**Sus scrofa XP_005668813.2 – band 3 anion transport protein isoform X1**

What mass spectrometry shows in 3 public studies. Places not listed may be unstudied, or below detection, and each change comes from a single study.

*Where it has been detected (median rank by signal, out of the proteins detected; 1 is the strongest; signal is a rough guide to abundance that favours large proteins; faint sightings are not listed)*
- maxillary alveolar bone | no. 200 of 430 (1 study)
- skeletal muscle | no. 690 of 2100 (1 study)
- heart | no. 1100 of 1700 (1 study)